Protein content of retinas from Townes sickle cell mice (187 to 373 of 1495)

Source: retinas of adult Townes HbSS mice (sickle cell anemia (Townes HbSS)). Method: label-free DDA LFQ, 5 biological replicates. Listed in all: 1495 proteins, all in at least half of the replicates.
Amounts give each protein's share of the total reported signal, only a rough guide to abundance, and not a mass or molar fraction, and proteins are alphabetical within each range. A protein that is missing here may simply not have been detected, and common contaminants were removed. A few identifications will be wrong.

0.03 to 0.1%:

- Acat1
- Akr1a1
- Aldh3a1
- Amph
- Atp6v0d1
- Bpnt1
- Bsg
- Ca2
- Capza2
- Cbx3
- Cct2
- Cct7
- Cisd1
- Cngb1
- Cox4i1
- Cplx3
- Crygb
- Cs
- Ctbp2
- Ctnnb1
- Dbi
- Ddt
- Dpysl4
- Dynlrb1
- Fkbp1a
- Gdi2
- Gfap
- H1-2
- H2az2/H2az1
- Hdgf
- Hk1
- Hmgb2
- Hnrnpa3
- Impg1
- Kiaa0513
- Mpp2
- Myef2
- Ncl
- Ndrg2
- Nme1
- Nono
- Nutf2
- Pcbp3
- Pcp4
- Pde6a
- Pde6b
- Pde6g
- Pdha1
- Pdhb
- Pfkp
- Psma5
- Psmb6
- Purb
- Qdpr
- Rab3a
- Rho
- Rhoa
- Rpl27a
- Rplp1
- Rps12
- Rps21
- Rps27a/Uba52/Ubb/…
- Rpsa
- Sfpq
- Slc25a3
- Slc6a11
- Sod1
- Sptan1
- Sptbn1
- Srsf1
- Srsf3
- Sucla2
- Syn1
- Synpr
- Syt1
- Tardbp
- Tma7
- Tmsb10
- Tmsb4x
- Tuba1a/Tuba3a
- Ube2n
- Unc119
- Uqcrb

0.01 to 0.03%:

- Acadm
- Acly
- Actr1b
- Ahcyl2
- Ak1
- Anxa1
- Anxa5
- Ap1b1
- Ap2a2
- Ap2m1
- Arl3
- Atp1b1
- Atp5me
- Atp5pf
- Bcat1
- Bfsp2
- Cadm2
- Cand1
- Canx
- Capza1
- Ckmt1
- Cnn3
- Cox6a1
- Crmp1
- Ctnna1
- Cyb5b
- Dctn2
- Ddx5
- Dhx9
- Dstn
- Dync1h1
- Eef1g
- Elavl1
- Erh
- Esd
- Fam169a
- G6pdx
- Ganab
- Glod4
- Glud1
- Gnb3
- H1-1
- H1-5
- Hnrnpf
- Hspa1a/Hspa1b
- Hspa4
- Idh1
- Immt
- Impa1
- Ina
- Kpnb1
- Macroh2a1
- Map1b
- Map2
- Map4
- Mapre3
- Mtco2
- Myl6
- Nrcam
- Pcp2
- Pdxk
- Pfas
- Pfn2
- Pgls
- Pgrmc1
- Phb1
- Ppa1
- Ppp1r7
- Prkcsh
- Prpf19
- Prph2
- Psip1
- Psma6
- Psmb4
- Ptma
- Pygm
- Rbbp4
- Rgs9bp
- Rida
- Rnh1
- Rnps1
- Rps18
- Rtn4
- Ruvbl2
- Selenbp1/Selenbp2
- Septin8
- Sfxn3
- Slc25a12
- Slc32a1
- Slmap
- Snap91
- Snx12
- Spr
- Stx3
- Syp
- Tceal3/Tceal5
- Tcp1
- Tufm
- Ube2m
- Ube2v2
- Uqcrc2
- Vat1
- Vat1l
- Wdr1